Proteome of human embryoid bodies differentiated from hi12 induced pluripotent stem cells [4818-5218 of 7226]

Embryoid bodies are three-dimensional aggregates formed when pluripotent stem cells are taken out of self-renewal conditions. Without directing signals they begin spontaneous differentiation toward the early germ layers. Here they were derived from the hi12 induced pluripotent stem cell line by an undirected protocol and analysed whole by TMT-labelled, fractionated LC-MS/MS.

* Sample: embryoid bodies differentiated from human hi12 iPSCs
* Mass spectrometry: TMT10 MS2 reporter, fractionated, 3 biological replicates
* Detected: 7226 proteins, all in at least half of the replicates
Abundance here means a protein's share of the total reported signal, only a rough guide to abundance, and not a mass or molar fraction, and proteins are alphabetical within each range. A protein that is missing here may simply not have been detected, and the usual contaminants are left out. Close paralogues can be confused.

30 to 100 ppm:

| gene | accession | description |
| --- | --- | --- |
| AAGAB | Q6PD74 | Alpha- and gamma-adaptin-binding protein p34 |
| ABCB6 | Q9NP58 | ATP-binding cassette sub-family B member 6 |
| ACOX1 | Q15067 | Peroxisomal acyl-coenzyme A oxidase 1 |
| ACSS3 | Q9H6R3 | Acyl-CoA synthetase short-chain family member 3, mitochondrial |
| ADPRS | Q9NX46 | ADP-ribosylhydrolase ARH3 |
| ALKBH8 | Q96BT7 | tRNA (carboxymethyluridine(34)-5-O)-methyltransferase ALKBH8 |
| AMOT | Q4VCS5 | Angiomotin |
| ANKRD50 | Q9ULJ7 | Ankyrin repeat domain-containing protein 50 |
| ANTXR2 | P58335 | Anthrax toxin receptor 2 |
| APIP | Q96GX9 | Methylthioribulose-1-phosphate dehydratase |
| ARFGEF3 | Q5TH69 | Brefeldin A-inhibited guanine nucleotide-exchange protein 3 |
| ARL1 | P40616 | ADP-ribosylation factor-like protein 1 |
| ARL5B/ARL5A | Q96KC2 | ADP-ribosylation factor-like protein 5B |
| ARL6IP6 | Q8N6S5 | ADP-ribosylation factor-like protein 6-interacting protein 6 |
| ARMT1 | Q9H993 | Damage-control phosphatase ARMT1 |
| ASB6 | Q9NWX5 | Ankyrin repeat and SOCS box protein 6 |
| ATG101 | Q9BSB4 | Autophagy-related protein 101 |
| ATG5 | Q9H1Y0 | Autophagy protein 5 |
| ATP13A3 | Q9H7F0 | Polyamine-transporting ATPase 13A3 |
| ATP5IF1 | Q9UII2 | ATPase inhibitor, mitochondrial |
| ATR | Q13535 | Serine/threonine-protein kinase ATR |
| ATRN | O75882 | Attractin |
| BAG1 | Q99933 | BAG family molecular chaperone regulator 1 |
| BAP1 | Q92560 | Ubiquitin carboxyl-terminal hydrolase BAP1 |
| BCAR3 | O75815 | Breast cancer anti-estrogen resistance protein 3 |
| BDH1 | Q02338 | D-beta-hydroxybutyrate dehydrogenase, mitochondrial |
| BECN1 | Q14457 | Beclin-1 |
| BORCS5 | Q969J3 | BLOC-1-related complex subunit 5 |
| BPNT2 | Q9NX62 | Golgi-resident adenosine 3',5'-bisphosphate 3'-phosphatase |
| BTF3L4 | Q96K17 | Transcription factor BTF3 homolog 4 |
| C2orf69 | Q8N8R5 | Mitochondrial protein C2orf69 |
| CADPS | Q9ULU8 | Calcium-dependent secretion activator 1 |
| CARS | E9PLP0 |  |
| CASC3 | O15234 | Protein CASC3 |
| CCPG1 | Q9ULG6 | Cell cycle progression protein 1 |
| CCZ1/CCZ1B | P86791 | Vacuolar fusion protein CCZ1 homolog |
| CDK17 | Q00537 | Cyclin-dependent kinase 17 |
| CDK7 | P50613 | Cyclin-dependent kinase 7 |
| CDR2 | Q01850 | Cerebellar degeneration-related protein 2 |
| CEBPG | P53567 | CCAAT/enhancer-binding protein gamma |
| CHKA | P35790 | Choline kinase alpha |
| CKMT1A | P12532 | Creatine kinase U-type, mitochondrial |
| CNMD | O75829 | Leukocyte cell-derived chemotaxin 1 |
| CNNM4 | Q6P4Q7 | Metal transporter CNNM4 |
| CNPY4 | Q8N129 | Protein canopy homolog 4 |
| COG8 | Q96MW5 | Conserved oligomeric Golgi complex subunit 8 |
| COMMD10 | Q9Y6G5 | COMM domain-containing protein 10 |
| COMMD5 | Q9GZQ3 | COMM domain-containing protein 5 |
| COQ3 | Q9NZJ6 | Ubiquinone biosynthesis O-methyltransferase, mitochondrial |
| COX7A2L | O14548 | Cytochrome c oxidase subunit 7A2-like, mitochondrial |
| CRYBG3 | Q68DQ2 | Very large A-kinase anchor protein |
| CST3 | P01034 | Cystatin-C |
| CSTB | P04080 | Cystatin-B |
| CTSV | O60911 | Cathepsin L2 |
| CUL7 | Q14999 | Cullin-7 |
| CYB5R2 | Q6BCY4 | NADH-cytochrome b5 reductase 2 |
| CYC1 | P08574 | Cytochrome c1, heme protein, mitochondrial |
| DCP1A | Q9NPI6 | mRNA-decapping enzyme 1A |
| DCUN1D4 | Q92564 | DCN1-like protein 4 |
| DHRS7B | Q6IAN0 | Dehydrogenase/reductase SDR family member 7B |
| DHX35 | Q9H5Z1 | Probable ATP-dependent RNA helicase DHX35 |
| DMRTA1 | Q5VZB9 | Doublesex- and mab-3-related transcription factor A1 |
| DOP1B | Q9Y3R5 | Protein DOP1B |
| DPP7 | Q9UHL4 | Dipeptidyl peptidase 2 |
| DROSHA | Q9NRR4 | Ribonuclease 3 |
| DUSP11 | O75319 | RNA/RNP complex-1-interacting phosphatase |
| DUSP3 | P51452 | Dual specificity protein phosphatase 3 |
| ECD | O95905 | Protein ecdysoneless homolog |
| EGFL7 | Q9UHF1 | Epidermal growth factor-like protein 7 |
| EI24 | O14681 | Etoposide-induced protein 2.4 homolog |
| EMC10 | Q5UCC4 | ER membrane protein complex subunit 10 |
| EML2 | O95834 | Echinoderm microtubule-associated protein-like 2 |
| EOGT | Q5NDL2 | EGF domain-specific O-linked N-acetylglucosamine transferase |
| EPCAM | P16422 | Epithelial cell adhesion molecule |
| EPG5 | Q9HCE0 | Ectopic P granules protein 5 homolog |
| EPN2 | O95208 | Epsin-2 |
| EXD2 | Q9NVH0 | Exonuclease 3'-5' domain-containing protein 2 |
| EXOG | Q9Y2C4 | Nuclease EXOG, mitochondrial |
| FADD | Q13158 | FAS-associated death domain protein |
| FAS | P25445 | Tumor necrosis factor receptor superfamily member 6 |
| FBLL1 | A6NHQ2 | RNA 2'-O-methyltransferase FBLL1 |
| FBXO28 | Q9NVF7 | F-box only protein 28 |
| FECH | P22830 | Ferrochelatase, mitochondrial |
| FGF2 | P09038 | Fibroblast growth factor 2 |
| FKBP2 | P26885 | Peptidyl-prolyl cis-trans isomerase FKBP2 |
| FOXK2 | Q01167 | Forkhead box protein K2 |
| FTL | P02792 | Ferritin light chain |
| FZD7 | O75084 | Frizzled-7 |
| GATD1 | Q8NB37 | Glutamine amidotransferase-like class 1 domain-containing protein 1 |
| GID8 | Q9NWU2 | Glucose-induced degradation protein 8 homolog |
| GIPC1 | O14908 | PDZ domain-containing protein GIPC1 |
| GLTP | Q9NZD2 | Glycolipid transfer protein |
| GM2A | P17900 | Ganglioside GM2 activator |
| GNPNAT1 | Q96EK6 | Glucosamine 6-phosphate N-acetyltransferase |
| GOLT1B | Q9Y3E0 | Vesicle transport protein GOT1B |
| GPS2 | Q13227 | G protein pathway suppressor 2 |
| GRK6 | P43250 | G protein-coupled receptor kinase 6 |
| GSDME | O60443 | Gasdermin-E |
| GSTT2B/GSTT2 | P0CG30 | Glutathione S-transferase theta-2B |
| GUK1 | Q16774 | Guanylate kinase |
| GUSB | P08236 | Beta-glucuronidase |
| HABP4 | Q5JVS0 | Intracellular hyaluronan-binding protein 4 |
| HEG1 | Q9ULI3 | Protein HEG homolog 1 |
| HERC1 | Q15751 | Probable E3 ubiquitin-protein ligase HERC1 |
| HIC2 | Q96JB3 | Hypermethylated in cancer 2 protein |
| HINT3 | Q9NQE9 | Adenosine 5'-monophosphoramidase HINT3 |
| HLA-C | P10321 | HLA class I histocompatibility antigen, C alpha chain |
| HLA-E | P13747 | HLA class I histocompatibility antigen, alpha chain E |
| IBA57 | Q5T440 | Iron-sulfur cluster assembly factor IBA57, mitochondrial |
| IBTK | Q9P2D0 | Inhibitor of Bruton tyrosine kinase |
| IFT43 | Q96FT9 | Intraflagellar transport protein 43 homolog |
| IMP3 | Q9NV31 | U3 small nucleolar ribonucleoprotein protein IMP3 |
| IPO8 | O15397 | Importin-8 |
| JMJD6 | Q6NYC1 | Bifunctional arginine demethylase and lysyl-hydroxylase JMJD6 |
| KDM6A | O15550 | Lysine-specific demethylase 6A |
| KEAP1 | Q14145 | Kelch-like ECH-associated protein 1 |
| KIAA0753 | Q2KHM9 | Protein moonraker |
| KIAA2013 | Q8IYS2 | Uncharacterized protein KIAA2013 |
| KIF13B | Q9NQT8 | Kinesin-like protein KIF13B |
| KIF18B | Q86Y91 | Kinesin-like protein KIF18B |
| KLHL9/KLHL13 | Q9P2J3 | Kelch-like protein 9 |
| LAMTOR2 | Q9Y2Q5 | Ragulator complex protein LAMTOR2 |
| LAMTOR3 | Q9UHA4 | Ragulator complex protein LAMTOR3 |
| LDAF1 | Q96B96 | Lipid droplet assembly factor 1 |
| LPL | P06858 | Lipoprotein lipase |
| LRRC1 | Q9BTT6 | Leucine-rich repeat-containing protein 1 |
| LRRC45 | Q96CN5 | Leucine-rich repeat-containing protein 45 |
| LRRC8A | Q8IWT6 | Volume-regulated anion channel subunit LRRC8A |
| LSM1 | O15116 | U6 snRNA-associated Sm-like protein LSm1 |
| LSM3 | P62310 | U6 snRNA-associated Sm-like protein LSm3 |
| LYRM1 | O43325 | LYR motif-containing protein 1 |
| MACIR | Q96GV9 | Macrophage immunometabolism regulator |
| MAD2L2 | Q9UI95 | Mitotic spindle assembly checkpoint protein MAD2B |
| MAN2C1 | Q9NTJ4 | Alpha-mannosidase 2C1 |
| MCC | P23508 | Colorectal mutant cancer protein |
| MCRS1 | Q96EZ8 | Microspherule protein 1 |
| MED13L | Q71F56 | Mediator of RNA polymerase II transcription subunit 13-like |
| METTL5 | Q9NRN9 | rRNA N(6)-adenosine-methyltransferase METTL5 |
| MEX3B | Q6ZN04 | RNA-binding protein MEX3B |
| MIDEAS | Q6PJG2 | Mitotic deacetylase-associated SANT domain protein |
| MINK1 | Q8N4C8 | Misshapen-like kinase 1 |
| MMP2 | P08253 | 72 kDa type IV collagenase |
| MOCS1 | Q9NZB8 | Molybdenum cofactor biosynthesis protein 1 |
| MPI | P34949 | Mannose-6-phosphate isomerase |
| MRPL18 | Q9H0U6 | Large ribosomal subunit protein uL18m |
| MRPL20 | Q9BYC9 | Large ribosomal subunit protein bL20m |
| MRPL27 | Q9P0M9 | Large ribosomal subunit protein bL27m |
| MRPL4 | Q9BYD3 | Large ribosomal subunit protein uL4m |
| MRPL52 | Q86TS9 | Large ribosomal subunit protein mL52 |
| MRPL57 | Q9BQC6 | Large ribosomal subunit protein mL63 |
| MRPS16 | Q9Y3D3 | Small ribosomal subunit protein bS16m |
| MTHFS | P49914 | 5-formyltetrahydrofolate cyclo-ligase |
| MTMR10 | Q9NXD2 | Myotubularin-related protein 10 |
| MTMR14 | Q8NCE2 | Phosphatidylinositol-3,5-bisphosphate 3-phosphatase MTMR14 |
| NAXD | Q8IW45 | ATP-dependent (S)-NAD(P)H-hydrate dehydratase |
| NBDY | A0A0U1RRE5 | Negative regulator of P-body association |
| NBEA | Q8NFP9 | Neurobeachin |
| NDN | Q99608 | Necdin |
| NDRG2 | Q9UN36 | Protein NDRG2 |
| NDUFB1 | O75438 | NADH dehydrogenase [ubiquinone] 1 beta subcomplex subunit 1 |
| NDUFB3 | O43676 | NADH dehydrogenase [ubiquinone] 1 beta subcomplex subunit 3 |
| NEBL | O76041 | Nebulette |
| NECTIN3 | Q9NQS3 | Nectin-3 |
| NEIL2 | Q969S2 | Endonuclease 8-like 2 |
| NLGN4X/NLGN4Y | Q8N0W4 | Neuroligin-4, X-linked |
| NLRX1 | Q86UT6 | NLR family member X1 |
| NR2C2AP | Q86WQ0 | Nuclear receptor 2C2-associated protein |
| NSD3 | Q9BZ95 | Histone-lysine N-methyltransferase NSD3 |
| NUMBL | Q9Y6R0 | Numb-like protein |
| OCLN | Q16625 | Occludin |
| OGFR | Q9NZT2 | Opioid growth factor receptor |
| OPA3 | Q9H6K4 | Optic atrophy 3 protein |
| PALM3 | A6NDB9 | Paralemmin-3 |
| PARP4 | Q9UKK3 | Protein mono-ADP-ribosyltransferase PARP4 |
| PCBP4 | P57723 | Poly(rC)-binding protein 4 |
| PCDHGB6/PCDHGB7 | Q9Y5F9 | Protocadherin gamma-B6 |
| PDLIM2 | Q96JY6 | PDZ and LIM domain protein 2 |
| PDRG1 | Q9NUG6 | p53 and DNA damage-regulated protein 1 |
| PDXP | Q96GD0 | Chronophin |
| PDZD4 | Q76G19 | PDZ domain-containing protein 4 |
| PHF10 | Q8WUB8 | PHD finger protein 10 |
| PHRF1 | Q9P1Y6 | PHD and RING finger domain-containing protein 1 |
| PIGU | Q9H490 | GPI-anchor transamidase component PIGU |
| PIK3R2 | O00459 | Phosphatidylinositol 3-kinase regulatory subunit beta |
| PIP5K1A | Q99755 | Phosphatidylinositol 4-phosphate 5-kinase type-1 alpha |
| PISD | Q9UG56 | Phosphatidylserine decarboxylase proenzyme, mitochondrial |
| PJA1 | Q8NG27 | E3 ubiquitin-protein ligase Praja-1 |
| PLCH1 | Q4KWH8 | 1-phosphatidylinositol 4,5-bisphosphate phosphodiesterase eta-1 |
| PMM1 | Q92871 | Phosphomannomutase 1 |
| POLE2 | P56282 | DNA polymerase epsilon subunit 2 |
| POU5F1/POU5F1B | Q01860 | POU domain, class 5, transcription factor 1 |
| PPIL3 | Q9H2H8 | Peptidyl-prolyl cis-trans isomerase-like 3 |
| PPP2R2D | Q66LE6 | Serine/threonine-protein phosphatase 2A 55 kDa regulatory subunit B delta isoform |
| PRPF18 | Q99633 | Pre-mRNA-splicing factor 18 |
| PRPF38A | Q8NAV1 | Pre-mRNA-splicing factor 38A |
| PRR12 | Q9ULL5 | Proline-rich protein 12 |
| PRUNE1 | Q86TP1 | Exopolyphosphatase PRUNE1 |
| PSRC1 | Q5T2Z1 | Proline and serine rich coiled-coil 1 |
| PTPN9 | P43378 | Tyrosine-protein phosphatase non-receptor type 9 |
| RAB29 | O14966 | Ras-related protein Rab-7L1 |
| RAB4B | P61018 | Ras-related protein Rab-4B |
| RABGAP1L | B7ZAP0 | Rab GTPase-activating protein 1-like, isoform 10 |
| RAMAC/RAMACL | Q9BTL3 | RNA guanine-N7 methyltransferase activating subunit |
| RANBP10 | Q6VN20 | Ran-binding protein 10 |
| RAP2B | P61225 | Ras-related protein Rap-2b |
| RAP2C | Q9Y3L5 | Ras-related protein Rap-2c |
| RBM33 | Q96EV2 | RNA-binding protein 33 |
| RBM45 | Q8IUH3 | RNA-binding protein 45 |
| RBM47 | A0AV96 | RNA-binding protein 47 |
| RBMXL1 | Q96E39 | RNA binding motif protein, X-linked-like-1 |
| RBX1 | P62877 | E3 ubiquitin-protein ligase RBX1 |
| RCC1L | Q96I51 | RCC1-like G exchanging factor-like protein |
| RINT1 | Q6NUQ1 | RAD50-interacting protein 1 |
| RIOX1 | Q9H6W3 | Ribosomal oxygenase 1 |
| RPE/RPEL1 | Q96AT9 | Ribulose-phosphate 3-epimerase |
| RPIA | P49247 | Ribose-5-phosphate isomerase |
| RPL7L1 | Q6DKI1 | Ribosomal protein uL30-like |
| RPP25L | Q8N5L8 | Ribonuclease P protein subunit p25-like protein |
| RPS19BP1 | Q86WX3 | Active regulator of SIRT1 |
| RPUSD3 | Q6P087 | Mitochondrial mRNA pseudouridine synthase RPUSD3 |
| RRAGC | Q9HB90 | Ras-related GTP-binding protein C |
| RTL8A/RTL8C/RTL8B | Q9BWD3 | Retrotransposon Gag-like protein 8A |
| RUSF1 | Q96GQ5 | RUS family member 1 |
| RXRA/RXRG | P19793 | Retinoic acid receptor RXR-alpha |
| SCAMP4 | Q969E2 | Secretory carrier-associated membrane protein 4 |
| SCLT1 | Q96NL6 | Sodium channel and clathrin linker 1 |
| SCO1 | O75880 | Protein SCO1 homolog, mitochondrial |
| SCRN3 | Q0VDG4 | Secernin-3 |
| SECISBP2 | Q96T21 | Selenocysteine insertion sequence-binding protein 2 |
| SELENOS | Q9BQE4 | Selenoprotein S |
| SENP2 | Q9HC62 | Sentrin-specific protease 2 |
| SETMAR | Q53H47 | Histone-lysine N-methyltransferase SETMAR |
| SH3PXD2A | Q5TCZ1 | SH3 and PX domain-containing protein 2A |
| SHOC2 | Q9UQ13 | Leucine-rich repeat protein SHOC-2 |
| SLBP | Q14493 | Histone RNA hairpin-binding protein |
| SLC25A19 | Q9HC21 | Mitochondrial thiamine pyrophosphate carrier |
| SLC25A32 | Q9H2D1 | Solute carrier family 25 member 32 |
| SLC30A1 | Q9Y6M5 | Proton-coupled zinc antiporter SLC30A1 |
| SLIT3 | O75094 | Slit homolog 3 protein |
| SLX9 | Q9NSI2 | Ribosome biogenesis protein SLX9 homolog |
| SMG7 | Q92540 | Nonsense-mediated mRNA decay factor SMG7 |
| SNAPC3 | Q92966 | snRNA-activating protein complex subunit 3 |
| SNX15 | Q9NRS6 | Sorting nexin-15 |
| SNX18 | Q96RF0 | Sorting nexin-18 |
| SNX33 | Q8WV41 | Sorting nexin-33 |
| SNX8 | Q9Y5X2 | Sorting nexin-8 |
| SOWAHC | Q53LP3 | Ankyrin repeat domain-containing protein SOWAHC |
| SPC24 | Q8NBT2 | Kinetochore protein Spc24 |
| SPICE1 | Q8N0Z3 | Spindle and centriole-associated protein 1 |
| SPINT1 | O43278 | Kunitz-type protease inhibitor 1 |
| SREBF2 | Q12772 | Sterol regulatory element-binding protein 2 |
| STAM | Q92783 | Signal transducing adapter molecule 1 |
| STARD7 | Q9NQZ5 | StAR-related lipid transfer protein 7, mitochondrial |
| STAT6 | P42226 | Signal transducer and activator of transcription 6 |
| STIL | Q15468 | SCL-interrupting locus protein |
| STK39 | Q9UEW8 | STE20/SPS1-related proline-alanine-rich protein kinase |
| STX17 | P56962 | Syntaxin-17 |
| SYNJ2 | O15056 | Synaptojanin-2 |
| SYT6 | Q5T7P8 | Synaptotagmin-6 |
| TAF12 | Q16514 | Transcription initiation factor TFIID subunit 12 |
| TBC1D2B | Q9UPU7 | TBC1 domain family member 2B |
| TDG | Q13569 | G/T mismatch-specific thymine DNA glycosylase |
| TGFBR1 | P36897 | TGF-beta receptor type-1 |
| THUMPD2 | Q9BTF0 | U6 snRNA (guanine-N(2))-methyltransferase THUMPD2 |
| TMEM160 | Q9NX00 | Transmembrane protein 160 |
| TMEM245 | Q9H330 | Transmembrane protein 245 |
| TMEM97 | Q5BJF2 | Sigma intracellular receptor 2 |
| TNPO2 | O14787 | Transportin-2 |
| TNRC18 | O15417 | Trinucleotide repeat-containing gene 18 protein |
| TOPORS | Q9NS56 | E3 ubiquitin-protein ligase Topors |
| TPP1 | O14773 | Tripeptidyl-peptidase 1 |
| TRAF6 | Q9Y4K3 | TNF receptor-associated factor 6 |
| TRAM1 | Q15629 | Translocating chain-associated membrane protein 1 |
| TRAPPC5 | Q8IUR0 | Trafficking protein particle complex subunit 5 |
| TRIM36 | Q9NQ86 | E3 ubiquitin-protein ligase TRIM36 |
| TRIM41 | Q8WV44 | E3 ubiquitin-protein ligase TRIM41 |
| TRMT61A | Q96FX7 | tRNA (adenine(58)-N(1))-methyltransferase catalytic subunit TRMT61A |
| TRMT61B | Q9BVS5 | tRNA (adenine(58)-N(1))-methyltransferase, mitochondrial |
| TSC22D1 | Q15714 | TSC22 domain family protein 1 |
| TSPAN9 | O75954 | Tetraspanin-9 |
| TSR3 | Q9UJK0 | 18S rRNA aminocarboxypropyltransferase |
| TSTD2 | Q5T7W7 | Thiosulfate sulfurtransferase/rhodanese-like domain-containing protein 2 |
| TUFT1 | Q9NNX1 | Tuftelin |
| TXNL4B | Q9NX01 | Thioredoxin-like protein 4B |
| TYW5 | A2RUC4 | tRNA wybutosine-synthesizing protein 5 |
| UBN1 | Q9NPG3 | Ubinuclein-1 |
| UBN2 | Q6ZU65 | Ubinuclein-2 |
| UBXN6 | Q9BZV1 | UBX domain-containing protein 6 |
| UNC119 | Q13432 | Protein unc-119 homolog A |
| UPP1 | Q16831 | Uridine phosphorylase 1 |
| UTP3 | Q9NQZ2 | Something about silencing protein 10 |
| VAMP3 | Q15836 | Vesicle-associated membrane protein 3 |
| VMA12 | Q8N511 | Vacuolar ATPase assembly protein VMA12 |
| VPS51 | Q9UID3 | Vacuolar protein sorting-associated protein 51 homolog |
| VPS72 | Q15906 | Vacuolar protein sorting-associated protein 72 homolog |
| WDR45 | Q9Y484 | WD repeat domain phosphoinositide-interacting protein 4 |
| WDR73 | Q6P4I2 | Integrator complex assembly factor WDR73 |
| XXYLT1 | Q8NBI6 | Xyloside xylosyltransferase 1 |
| ZC3H10 | Q96K80 | Zinc finger CCCH domain-containing protein 10 |
| ZCCHC7 | Q8N3Z6 | Zinc finger CCHC domain-containing protein 7 |
| ZNF330 | Q9Y3S2 | Zinc finger protein 330 |
| ZNF362 | Q5T0B9 | Zinc finger protein 362 |
| ZNF579 | Q8NAF0 | Zinc finger protein 579 |
| ZNF616 | Q08AN1 | Zinc finger protein 616 |
| ZNF618 | Q5T7W0 | Zinc finger protein 618 |
| ZNF649 | Q9BS31 | Zinc finger protein 649 |
| ZNF768 | Q9H5H4 | Zinc finger protein 768 |
| ZNF830 | Q96NB3 | Zinc finger protein 830 |
| ZNHIT3 | Q15649 | Zinc finger HIT domain-containing protein 3 |

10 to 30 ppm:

| gene name | accession | protein name |
| --- | --- | --- |
| A0A1P0AZG4 | A0A1P0AZG4 |  |
| ACTR8 | Q9H981 | Actin-related protein 8 |
| AKIRIN1/AKIRIN2 | Q9H9L7 | Akirin-1 |
| ANAPC16 | Q96DE5 | Anaphase-promoting complex subunit 16 |
| APBA2 | Q99767 | Amyloid-beta A4 precursor protein-binding family A member 2 |
| ARF4 | P18085 | ADP-ribosylation factor 4 |
| ARHGAP24 | Q8N264 | Rho GTPase-activating protein 24 |
| ATOX1 | O00244 | Copper transport protein ATOX1 |
| BRF1 | Q92994 | Transcription factor IIIB 90 kDa subunit |
| C18orf21 | Q32NC0 | UPF0711 protein C18orf21 |
| C19orf47 | Q8N9M1 | Uncharacterized protein C19orf47 |
| CAB39L | Q9H9S4 | Calcium-binding protein 39-like |
| CCDC71 | Q8IV32 | Coiled-coil domain-containing protein 71 |
| CCDC71L | Q8N9Z2 | Coiled-coil domain-containing protein 71L |
| COMMD1 | Q8N668 | COMM domain-containing protein 1 |
| COQ8A | Q8NI60 | Atypical kinase COQ8A, mitochondrial |
| CST1 | P01037 | Cystatin-SN |
| DAD1 | P61803 | Dolichyl-diphosphooligosaccharide--protein glycosyltransferase subunit DAD1 |
| DCP2 | Q8IU60 | m7GpppN-mRNA hydrolase |
| DEPDC5 | O75140 | GATOR1 complex protein DEPDC5 |
| DPM3 | Q9P2X0 | Dolichol-phosphate mannosyltransferase subunit 3 |
| DUS3L | Q96G46 | tRNA-dihydrouridine(47) synthase [NAD(P)(+)]-like |
| DUSP23 | Q9BVJ7 | Dual specificity protein phosphatase 23 |
| ERAL1 | O75616 | GTPase Era, mitochondrial |
| FAM193B | Q96PV7 | Protein FAM193B |
| GALNT12 | Q8IXK2 | Polypeptide N-acetylgalactosaminyltransferase 12 |
| GCA | P28676 | Grancalcin |
| GPC6 | Q9Y625 | Glypican-6 |
| GPX7 | Q96SL4 | Glutathione peroxidase 7 |
| GSPT2 | Q8IYD1 | Eukaryotic peptide chain release factor GTP-binding subunit ERF3B |
| H7C0C1 | H7C0C1 | ATP synthase peripheral stalk subunit OSCP, mitochondrial |
| INO80E | Q8NBZ0 | INO80 complex subunit E |
| INTS5 | Q6P9B9 | Integrator complex subunit 5 |
| JADE2 | Q9NQC1 | E3 ubiquitin-protein ligase Jade-2 |
| KRAS | P01116 | GTPase KRas |
| KTI12 | Q96EK9 | Protein KTI12 homolog |
| LIN9 | Q5TKA1 | Protein lin-9 homolog |
| LPIN2 | Q92539 | Phosphatidate phosphatase LPIN2 |
| MAP9 | Q49MG5 | Microtubule-associated protein 9 |
| MEIS2 | O14770 | Homeobox protein Meis2 |
| MIB2 | Q96AX9 | E3 ubiquitin-protein ligase MIB2 |
| MICU2 | Q8IYU8 | Calcium uptake protein 2, mitochondrial |
| MIER1 | Q8N108 | Mesoderm induction early response protein 1 |
| MIF4GD | A9UHW6 | MIF4G domain-containing protein |
| MYL6B | P14649 | Myosin light chain 6B |
| NAA16 | Q6N069 | N-alpha-acetyltransferase 16, NatA auxiliary subunit |
| NADK2 | Q4G0N4 | NAD kinase 2, mitochondrial |
| NDUFA7 | O95182 | NADH dehydrogenase [ubiquinone] 1 alpha subcomplex subunit 7 |
| OSGEP | Q9NPF4 | tRNA N6-adenosine threonylcarbamoyltransferase |
| PCCB | P05166 | Propionyl-CoA carboxylase beta chain, mitochondrial |
| PEF1 | Q9UBV8 | Peflin |
| PEX6 | Q13608 | Peroxisomal ATPase PEX6 |
| PHYHIPL/PHYHIP | Q96FC7 | Phytanoyl-CoA hydroxylase-interacting protein-like |
| PIK3C2B | O00750 | Phosphatidylinositol 4-phosphate 3-kinase C2 domain-containing subunit beta |
| POLR1G | O15446 | DNA-directed RNA polymerase I subunit RPA34 |
| RANBP6 | O60518 | Ran-binding protein 6 |
| RBM42 | Q9BTD8 | RNA-binding protein 42 |
| RFT1 | Q96AA3 | Man(5)GlcNAc(2)-PP-dolichol translocation protein RFT1 |
| RPP25 | Q9BUL9 | Ribonuclease P protein subunit p25 |
| RPS27 | P42677 | Small ribosomal subunit protein eS27 |
| RTEL1 | Q9NZ71 | Regulator of telomere elongation helicase 1 |
| RTN1 | Q16799 | Reticulon-1 |
| SCRN2 | Q96FV2 | Secernin-2 |
| SEMA6A | Q9H2E6 | Semaphorin-6A |
| SKP2 | Q13309 | S-phase kinase-associated protein 2 |
| SLC33A1 | O00400 | Acetyl-coenzyme A transporter 1 |
| SLC7A5 | Q01650 | Large neutral amino acids transporter small subunit 1 |
| SMPD2 | O60906 | Sphingomyelin phosphodiesterase 2 |
| SSBP4 | Q9BWG4 | Single-stranded DNA-binding protein 4 |
| SUFU | Q9UMX1 | Suppressor of fused homolog |
| SURF4 | O15260 | Surfeit locus protein 4 |
| TAMM41 | Q96BW9 | Phosphatidate cytidylyltransferase, mitochondrial |
| TBC1D22B | Q9NU19 | TBC1 domain family member 22B |
| TCIRG1 | Q13488 | V-type proton ATPase 116 kDa subunit a 3 |
| TEX30 | Q5JUR7 | Testis-expressed protein 30 |
| TNFRSF10A | O00220 | Tumor necrosis factor receptor superfamily member 10A |
| TNFRSF10B | O14763 | Tumor necrosis factor receptor superfamily member 10B |
| TRIM21 | P19474 | E3 ubiquitin-protein ligase TRIM21 |
| TRIM4 | Q9C037 | E3 ubiquitin-protein ligase TRIM4 |
| TTYH3 | Q9C0H2 | Protein tweety homolog 3 |
| UBE2D3 | P61077 | Ubiquitin-conjugating enzyme E2 D3 |
| UBE2J1 | Q9Y385 | Ubiquitin-conjugating enzyme E2 J1 |
| UBXN2B | Q14CS0 | UBX domain-containing protein 2B |
| UNG | P13051 | Uracil-DNA glycosylase |
| VIPAS39 | Q9H9C1 | Spermatogenesis-defective protein 39 homolog |
| XPO6 | Q96QU8 | Exportin-6 |
| ZBTB8OS | Q8IWT0 | Protein archease |
| ZFP64 | Q9NTW7 | Zinc finger protein 64 |
| ZNF114 | Q8NC26 | Zinc finger protein 114 |
| ZNF384 | Q8TF68 | Zinc finger protein 384 |
| ZNF428 | Q96B54 | Zinc finger protein 428 |
| ZNF608 | Q9ULD9 | Zinc finger protein 608 |